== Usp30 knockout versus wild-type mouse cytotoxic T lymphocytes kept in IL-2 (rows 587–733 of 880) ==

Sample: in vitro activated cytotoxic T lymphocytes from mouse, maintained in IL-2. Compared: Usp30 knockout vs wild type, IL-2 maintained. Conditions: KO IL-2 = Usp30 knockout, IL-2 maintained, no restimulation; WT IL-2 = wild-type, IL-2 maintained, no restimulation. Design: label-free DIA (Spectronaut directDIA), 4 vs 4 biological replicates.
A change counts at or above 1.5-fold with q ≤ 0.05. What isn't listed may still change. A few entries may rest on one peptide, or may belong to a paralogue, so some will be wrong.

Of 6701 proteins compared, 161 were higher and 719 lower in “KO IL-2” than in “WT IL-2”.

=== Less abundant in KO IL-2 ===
* Fahd2a, Oxaloacetate tautomerase Fahd2a, mitochondrial [Q3TC72]	2.6×, 4/4 agree, q=0.0008
* Mtco1, Cytochrome c oxidase subunit 1 [P00397]	2.6×, 4/4 agree, q=0.04
* Cxcr4, C-X-C chemokine receptor type 4 [P70658]	2.6×, 4/4 agree, q=0.0004
* Pmpca, Mitochondrial-processing peptidase subunit alpha [Q9DC61]	2.6×, 4/4 agree, q=2e-05
* Lif, Leukemia inhibitory factor [P09056]	2.6×, 4/4 agree, q=0.02
* Fars2, Phenylalanine--tRNA ligase, mitochondrial [Q99M01]	2.6×, 4/4 agree, q=0.02
* Lars2, Probable leucine--tRNA ligase, mitochondrial [Q8VDC0]	2.6×, 4/4 agree, q=0.0004
* Iars2, Isoleucine--tRNA ligase, mitochondrial [Q8BIJ6]	2.6×, 4/4 agree, q=6e-06
* Hmgcl, Hydroxymethylglutaryl-CoA lyase, mitochondrial [P38060]	2.6×, 4/4 agree, q=0.0004
* Bckdhb, 2-oxoisovalerate dehydrogenase subunit beta, mitochondrial [Q6P3A8]	2.6×, 3/3 agree, q=0.005
* Atp5f1d, ATP synthase F(1) complex subunit delta, mitochondrial [Q9D3D9]	2.5×, 4/4 agree, q=4e-05
* Adam19, Disintegrin and metalloproteinase domain-containing protein 19 [O35674]	2.5×, 4/4 agree, q=0.005
* Ndufb7, NADH dehydrogenase [ubiquinone] 1 beta subcomplex subunit 7 [Q9CR61]	2.5×, 4/4 agree, q=0.02
* Mtx1, Metaxin-1 [P47802]	2.5×, 4/4 agree, q=2e-06
* Il2, Interleukin-2 [P04351]	2.5×, 4/4 agree, q=0.02
* Mthfd2, Bifunctional methylenetetrahydrofolate dehydrogenase/cyclohydrolase, mitochondrial [P18155]	2.5×, 4/4 agree, q=1e-05
* Noa1, Nitric oxide-associated protein 1 [Q9JJG9]	2.5×, 4/4 agree, q=0.0005
* Mrpl19, Large ribosomal subunit protein bL19m [Q9D338]	2.5×, 4/4 agree, q=0.02
* Parl, Presenilin-associated rhomboid-like protein, mitochondrial [Q5XJY4]	2.5×, 4/4 agree, q=0.002
* Ube3b, Ubiquitin-protein ligase E3B [Q9ES34]	2.5×, 4/4 agree, q=0.001
* Pccb, Propionyl-CoA carboxylase beta chain, mitochondrial [Q99MN9]	2.5×, 4/4 agree, q=3e-05
* Slc25a35, Solute carrier family 25 member 35 [Q5SWT3]	2.5×, 4/4 agree, q=0.02
* Rnf149, E3 ubiquitin-protein ligase RNF149 [Q3U2C5]	2.5×, 3/3 agree, q=0.02
* Hibadh, 3-hydroxyisobutyrate dehydrogenase, mitochondrial [Q99L13]	2.5×, 4/4 agree, q=0.02
* Spats2, Spermatogenesis-associated serine-rich protein 2 [Q8K1N4]	2.5×, 4/4 agree, q=0.01
* Rpusd4, Pseudouridylate synthase RPUSD4, mitochondrial [Q9CWX4]	2.5×, 4/4 agree, q=0.002
* Selenbp1, Methanethiol oxidase [P17563]	2.5×, 4/4 agree, q=0.02
* Dnaja3, DnaJ homolog subfamily A member 3, mitochondrial [Q99M87]	2.5×, 4/4 agree, q=4e-06
* Ociad1, OCIA domain-containing protein 1 [Q9CRD0]	2.5×, 4/4 agree, q=0.01
* Mindy2, Ubiquitin carboxyl-terminal hydrolase MINDY-2 [Q6PDI6]	2.5×, 4/4 agree, q=0.03
* Ndufs4, NADH dehydrogenase [ubiquinone] iron-sulfur protein 4, mitochondrial [Q9CXZ1]	2.4×, 4/4 agree, q=0.02
* Idh3b, Isocitrate dehydrogenase [NAD] subunit, mitochondrial [Q91VA7]	2.4×, 4/4 agree, q=6e-06
* Sod2, Superoxide dismutase [Mn], mitochondrial [P09671]	2.4×, 4/4 agree, q=5e-07
* Daxx, Death domain-associated protein 6 [O35613]	2.4×, 4/4 agree, q=0.0005
* Hk1, Hexokinase-1 [P17710]	2.4×, 4/4 agree, q=5e-07
* Atp5f1b, ATP synthase F(1) complex catalytic subunit beta, mitochondrial [P56480]	2.4×, 4/4 agree, q=3e-07
* Atad1, Outer mitochondrial transmembrane helix translocase [Q9D5T0]	2.4×, 4/4 agree, q=0.0001
* Timm44, Mitochondrial import inner membrane translocase subunit TIM44 [O35857]	2.4×, 4/4 agree, q=7e-05
* Spryd4, SPRY domain-containing protein 4 [Q91WK1]	2.4×, 4/4 agree, q=0.005
* Hadh, Hydroxyacyl-coenzyme A dehydrogenase, mitochondrial [Q61425]	2.4×, 4/4 agree, q=2e-05
* Nme3, Nucleoside diphosphate kinase 3 [Q9WV85]	2.4×, 4/4 agree, q=0.0006
* Uqcrc1, Cytochrome b-c1 complex subunit 1, mitochondrial [Q9CZ13]	2.4×, 4/4 agree, q=5e-05
* Tmem135, Transmembrane protein 135 [Q9CYV5]	2.4×, 4/4 agree, q=0.02
* Etfb, Electron transfer flavoprotein subunit beta [Q9DCW4]	2.4×, 4/4 agree, q=2e-06
* Tnfrsf1b, Tumor necrosis factor receptor superfamily member 1B [P25119]	2.4×, 4/4 agree, q=0.0003
* Tnrc6a, Trinucleotide repeat-containing gene 6A protein [Q3UHK8]	2.3×, 4/4 agree, q=0.04
* H2-DMb1, Class II histocompatibility antigen, M beta 1 chain [P35737]	2.3×, 4/4 agree, q=0.01
* Sccpdh, Saccharopine dehydrogenase-like oxidoreductase [Q8R127]	2.3×, 4/4 agree, q=0.02
* Mdh2, Malate dehydrogenase, mitochondrial [P08249]	2.3×, 4/4 agree, q=3e-06
* Txn2, Thioredoxin, mitochondrial [P97493]	2.3×, 4/4 agree, q=0.008
* Hdhd3, Haloacid dehalogenase-like hydrolase domain-containing protein 3 [Q9CYW4]	2.3×, 4/4 agree, q=0.008
* Mtnd1, NADH-ubiquinone oxidoreductase chain 1 [P03888]	2.3×, 4/4 agree, q=0.0006
* Acot9, Acyl-coenzyme A thioesterase 9, mitochondrial [Q9R0X4]	2.3×, 4/4 agree, q=0.0009
* Arhgef39, Rho guanine nucleotide exchange factor 39 [Q66JY6]	2.3×, 4/4 agree, q=0.002
* Yars2, Tyrosine--tRNA ligase, mitochondrial [Q8BYL4]	2.3×, 4/4 agree, q=5e-05
* Ccdc127, Coiled-coil domain-containing protein 127 [Q3TC33]	2.3×, 3/3 agree, q=0.01
* Prf1, Perforin-1 [P10820]	2.3×, 4/4 agree, q=0.009
* Tstd3, Thiosulfate sulfurtransferase/rhodanese-like domain-containing protein 3 [Q9D0B5]	2.3×, 4/4 agree, q=0.006
* Nnt, NAD(P) transhydrogenase, mitochondrial [Q61941]	2.3×, 4/4 agree, q=7e-06
* Gzma, Granzyme A [P11032]	2.3×, 4/4 agree, q=0.009
* Fxn, Frataxin, mitochondrial [O35943]	2.3×, 4/4 agree, q=0.005
* Rrm1, Ribonucleoside-diphosphate reductase large subunit [P07742]	2.3×, 4/4 agree, q=0.0001
* Bcat2, Branched-chain-amino-acid aminotransferase, mitochondrial [O35855]	2.3×, 4/4 agree, q=8e-05
* Mfn2, Mitofusin-2 [Q80U63]	2.3×, 4/4 agree, q=4e-05
* Trap1, Heat shock protein 75 kDa, mitochondrial [Q9CQN1]	2.3×, 4/4 agree, q=0.001
* Tmem126a, Transmembrane protein 126A [Q9D8Y1]	2.3×, 4/4 agree, q=0.002
* Eci2, Enoyl-CoA delta isomerase 2 [Q9WUR2]	2.3×, 4/4 agree, q=0.01
* Chchd3, MICOS complex subunit Mic19 [Q9CRB9]	2.3×, 4/4 agree, q=0.004
* Ptgr3, Prostaglandin reductase-3 [Q8BGC4]	2.3×, 4/4 agree, q=4e-06
* Pex16, Peroxisomal membrane protein PEX16 [Q91XC9]	2.2×, 4/4 agree, q=0.0001
* Pank3, Pantothenate kinase 3 [Q8R2W9]	2.2×, 4/4 agree, q=0.003
* Edaradd, Ectodysplasin-A receptor-associated adapter protein [Q8VHX2]	2.2×, 4/4 agree, q=0.005
* Mboat2, Membrane-bound glycerophospholipid O-acyltransferase 2 [Q8R3I2]	2.2×, 2/2 agree, q=0.01
* Mrpl39, Large ribosomal subunit protein mL39 [Q9JKF7]	2.2×, 4/4 agree, q=0.0006
* Armc10, Armadillo repeat-containing protein 10 [Q9D0L7]	2.2×, 4/4 agree, q=0.0008
* Comtd1, Catechol O-methyltransferase domain-containing protein 1 [Q8BIG7]	2.2×, 4/4 agree, q=4e-05
* Ulbp1, UL16 binding protein 1 [D2CKI9]	2.2×, 4/4 agree, q=0.04
* Oxct1, Succinyl-CoA:3-ketoacid coenzyme A transferase 1, mitochondrial [Q9D0K2]	2.2×, 4/4 agree, q=2e-05
* Acot2, Acyl-coenzyme A thioesterase 2, mitochondrial [Q9QYR9]	2.2×, 4/4 agree, q=0.001
* Akap1, A-kinase anchor protein 1, mitochondrial [O08715]	2.2×, 4/4 agree, q=0.0002
* Romo1, Reactive oxygen species modulator 1 [P60603]	2.2×, 3/3 agree, q=0.005
* Tnk2, Activated CDC42 kinase 1 [O54967]	2.2×, 4/4 agree, q=0.008
* Maff, Transcription factor MafF [O54791]	2.2×, 2/2 agree, q=0.01
* Ndufs2, NADH dehydrogenase [ubiquinone] iron-sulfur protein 2, mitochondrial [Q91WD5]	2.2×, 4/4 agree, q=1e-05
* Aifm1, Apoptosis-inducing factor 1, mitochondrial [Q9Z0X1]	2.2×, 4/4 agree, q=0.002
* Hpse, Heparanase [Q6YGZ1]	2.1×, 4/4 agree, q=0.02
* Nfu1, NFU1 iron-sulfur cluster scaffold homolog, mitochondrial [Q9QZ23]	2.1×, 4/4 agree, q=0.0003
* Slamf7, SLAM family member 7 [Q8BHK6]	2.1×, 4/4 agree, q=0.0008
* Far1, Fatty acyl-CoA reductase 1 [Q922J9]	2.1×, 4/4 agree, q=0.01
* Jun, Transcription factor Jun [P05627]	2.1×, 4/4 agree, q=0.008
* Ndufaf7, Protein arginine methyltransferase NDUFAF7, mitochondrial [Q9CWG8]	2.1×, 4/4 agree, q=0.03
* Fundc1, FUN14 domain-containing protein 1 [Q9DB70]	2.1×, 4/4 agree, q=0.002
* Mt1, Metallothionein-1 [P02802]	2.1×, 4/4 agree, q=7e-05
* Ctsw, Cathepsin W [P56203]	2.1×, 4/4 agree, q=0.0004
* Syngr3, Synaptogyrin-3 [Q8R191]	2.1×, 4/4 agree, q=0.02
* Ly6g5b, Lymphocyte antigen 6 complex locus protein G5b [Q8K1T4]	2.1×, 4/4 agree, q=0.02
* Slc25a16, Solute carrier family 25 member 16 [Q8C0K5]	2.1×, 3/3 agree, q=0.01
* Dguok, Deoxyguanosine kinase, mitochondrial [Q9QX60]	2.1×, 4/4 agree, q=0.002
* Abcd3, ATP-binding cassette sub-family D member 3 [P55096]	2.1×, 4/4 agree, q=0.0002
* Ireb2, Iron-responsive element-binding protein 2 [Q811J3]	2.1×, 4/4 agree, q=0.001
* Sdr39u1, Epimerase family protein SDR39U1 [Q5M8N4]	2.1×, 4/4 agree, q=9e-06
* Idh1, Isocitrate dehydrogenase [NADP] cytoplasmic [O88844]	2.1×, 4/4 agree, q=7e-05
* Orc3, Origin recognition complex subunit 3 [Q9JK30]	2.1×, 4/4 agree, q=0.04
* Rrm2b, Ribonucleoside-diphosphate reductase subunit M2 B [Q6PEE3]	2.1×, 4/4 agree, q=0.01
* Ndufa2, NADH dehydrogenase [ubiquinone] 1 alpha subcomplex subunit 2 [Q9CQ75]	2.1×, 4/4 agree, q=0.03
* Rcn3, Reticulocalbin-3 [Q8BH97]	2.1×, 4/4 agree, q=0.009
* Bcl2l13, Bcl-2-like protein 13 [P59017]	2.1×, 4/4 agree, q=0.004
* Ldlr, Low-density lipoprotein receptor [P35951]	2.1×, 4/4 agree, q=7e-05
* Gem, GTP-binding protein GEM [P55041]	2×, 4/4 agree, q=0.002
* Pgs1, CDP-diacylglycerol--glycerol-3-phosphate 3-phosphatidyltransferase, mitochondrial [Q8BHF7]	2×, 4/4 agree, q=0.006
* Rhot2, Mitochondrial Rho GTPase 2 [Q8JZN7]	2×, 4/4 agree, q=0.02
* Sgk3, Serine/threonine-protein kinase Sgk3 [Q9ERE3]	2×, 4/4 agree, q=0.002
* Gfm1, Elongation factor G, mitochondrial [Q8K0D5]	2×, 4/4 agree, q=3e-05
* Pcca, Propionyl-CoA carboxylase alpha chain, mitochondrial [Q91ZA3]	2×, 4/4 agree, q=0.002
* Tfam, Transcription factor A, mitochondrial [P40630]	2×, 4/4 agree, q=0.0005
* Prdx5, Peroxiredoxin-5, mitochondrial [P99029]	2×, 4/4 agree, q=3e-05
* Oxnad1, Oxidoreductase NAD-binding domain-containing protein 1 [Q8VE38]	2×, 4/4 agree, q=0.0009
* Fhl2, Four and a half LIM domains protein 2 [O70433]	2×, 4/4 agree, q=0.004
* Pmvk, Phosphomevalonate kinase [Q9D1G2]	2×, 4/4 agree, q=8e-06
* Mrps9, Small ribosomal subunit protein uS9m [Q9D7N3]	2×, 4/4 agree, q=0.02
* Aifm2, Ferroptosis suppressor protein 1 [Q8BUE4]	2×, 4/4 agree, q=0.004
* Bak1, Bcl-2 homologous antagonist/killer [O08734]	2×, 4/4 agree, q=0.0003
* Ung, Uracil-DNA glycosylase [P97931]	2×, 3/3 agree, q=0.01
* Hip1, Huntingtin-interacting protein 1 [Q8VD75]	2×, 4/4 agree, q=0.0001
* Exd2, Exonuclease 3'-5' domain-containing protein 2 [Q8VEG4]	2×, 4/4 agree, q=0.04
* Acss2, Acetyl-coenzyme A synthetase, cytoplasmic [Q9QXG4]	1.9×, 4/4 agree, q=0.009
* Echdc1, Ethylmalonyl-CoA decarboxylase [Q9D9V3]	1.9×, 4/4 agree, q=0.009
* Mrps18b, Small ribosomal subunit protein mS40 [Q99N84]	1.9×, 4/4 agree, q=0.0003
* Tnfaip3, Tumor necrosis factor alpha-induced protein 3 [Q60769]	1.9×, 4/4 agree, q=0.0006
* Pisd, Phosphatidylserine decarboxylase proenzyme, mitochondrial [Q8BSF4]	1.9×, 4/4 agree, q=0.03
* Lag3, Lymphocyte activation gene 3 protein [Q61790]	1.9×, 4/4 agree, q=0.003
* Vsir, V-type immunoglobulin domain-containing suppressor of T-cell activation [Q9D659]	1.9×, 4/4 agree, q=0.01
* Hacl1, 2-hydroxyacyl-CoA lyase 1 [Q9QXE0]	1.9×, 4/4 agree, q=0.04
* Zbtb33, Transcriptional regulator Kaiso [Q8BN78]	1.9×, 4/4 agree, q=0.03
* Dld, Dihydrolipoyl dehydrogenase, mitochondrial [O08749]	1.9×, 4/4 agree, q=0.0002
* Nsun7, Putative methyltransferase NSUN7 [Q14AW5]	1.9×, 4/4 agree, q=0.0007
* Aldoc, Fructose-bisphosphate aldolase C [P05063]	1.9×, 4/4 agree, q=0.001
* Peds1, Plasmanylethanolamine desaturase 1 [Q99LQ7]	1.9×, 4/4 agree, q=0.0006
* Mars2, Methionine--tRNA ligase, mitochondrial [Q499X9]	1.9×, 4/4 agree, q=0.0005
* Polrmt, DNA-directed RNA polymerase, mitochondrial [Q8BKF1]	1.9×, 4/4 agree, q=0.0008
* Il2rb, Interleukin-2 receptor subunit beta [P16297]	1.9×, 4/4 agree, q=0.007
* Vdac1, Non-selective voltage-gated ion channel VDAC1 [Q60932]	1.9×, 4/4 agree, q=0.0001
* Ssbp4, Single stranded DNA binding protein 4 [Q3U4B1]	1.9×, 4/4 agree, q=0.0009
* Vdac3, Non-selective voltage-gated ion channel VDAC3 [Q60931]	1.9×, 4/4 agree, q=0.0001
* Gm2a, Ganglioside GM2 activator [Q60648]	1.9×, 4/4 agree, q=7e-05
* Srebf2, Sterol regulatory element-binding protein 2 [Q3U1N2]	1.9×, 4/4 agree, q=0.03
* Mvd, Diphosphomevalonate decarboxylase [Q99JF5]	1.9×, 4/4 agree, q=5e-05